Title: Macaca fascicularis FUBP1, Far upstream element binding protein 1

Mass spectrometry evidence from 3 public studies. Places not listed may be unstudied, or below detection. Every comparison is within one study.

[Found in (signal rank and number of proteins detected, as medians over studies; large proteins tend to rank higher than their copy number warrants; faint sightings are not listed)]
cerebral cortex — rank 1700 of 5300 (1 study)
spinal cord — rank 1800 of 5200 (1 study)
liver — rank 2000 of 4300 (1 study)

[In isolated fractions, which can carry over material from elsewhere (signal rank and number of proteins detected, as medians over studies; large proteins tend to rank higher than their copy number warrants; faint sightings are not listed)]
cerebral cortex, synaptosomes — rank 1900 of 7900 (1 study)